## Canis lupus NNT, Nicotinamide nucleotide transhydrogenase

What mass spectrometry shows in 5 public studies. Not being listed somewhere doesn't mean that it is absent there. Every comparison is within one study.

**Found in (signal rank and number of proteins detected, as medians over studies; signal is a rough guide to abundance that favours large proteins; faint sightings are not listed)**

endothelial colony-forming cells; rank 780 of 7200 (1 study)
SI-6 cells (Canis lupus familiaris with Influenza A virus); rank 700 of 1300 (1 study)
mammary tumor; rank 880 of 2000 (1 study)
MDCK cells (Canis lupus familiaris with Influenza A virus); rank 780 of 1300 (1 study)

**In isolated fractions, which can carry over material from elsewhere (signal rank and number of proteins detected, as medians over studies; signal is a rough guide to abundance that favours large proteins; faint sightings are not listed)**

distal colon, mucus; rank 530 of 3600 (1 study)
ileum, mucus; rank 520 of 3100 (1 study)
cecum, mucus; rank 510 of 2700 (1 study)
proximal colon, mucus; rank 570 of 3200 (1 study)
duodenum, mucus; rank 590 of 3300 (1 study)
jejunum, mucus; rank 680 of 3500 (1 study)

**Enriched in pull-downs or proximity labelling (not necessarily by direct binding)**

claudin 10b pull-down vs GFP alone, in anti-GFP pull-downs from MDCK-C7 cells expressing tagged human claudins or GFP: 3.3× (n=4)
claudin 12 pull-down vs GFP alone, in anti-GFP pull-downs from MDCK-C7 cells expressing tagged human claudins or GFP: 2× (n=4)
claudin 18.1 pull-down vs GFP alone, in anti-GFP pull-downs from MDCK-C7 cells expressing tagged human claudins or GFP: 2.1× (n=4)